## Superkiller complex protein 2 (A0A1U9X8I7), Homo sapiens

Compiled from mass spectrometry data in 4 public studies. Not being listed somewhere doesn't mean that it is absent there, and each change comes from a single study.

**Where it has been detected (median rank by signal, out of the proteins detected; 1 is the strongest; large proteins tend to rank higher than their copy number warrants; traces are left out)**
HMC3 cells [#2100 of 8200 (1 study)]
craniopharyngioma [#1700 of 5300 (1 study)]
coronary artery smooth muscle cells [#1600 of 3600 (2 studies, 1400 to 1700)]